## Small subunit ribosomal protein S18 (CNAG_04883), Cryptococcus neoformans [J9VXH5]

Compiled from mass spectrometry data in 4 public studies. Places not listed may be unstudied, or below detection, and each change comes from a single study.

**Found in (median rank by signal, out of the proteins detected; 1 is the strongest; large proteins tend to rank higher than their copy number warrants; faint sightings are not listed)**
* cultured cells [rank 33 of 2700 (3 studies, 25 to 45)]

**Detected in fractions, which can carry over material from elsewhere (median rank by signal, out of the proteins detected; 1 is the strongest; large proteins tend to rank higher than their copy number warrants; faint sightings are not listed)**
* cultured cells, cytoplasm [rank 120 of 820 (1 study)]

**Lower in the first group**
* DMEM at 37°C and 5% CO2 vs YPD at 30°C, wild type [Cryptococcus neoformans KN99 cells]: 1.7-fold (n=4)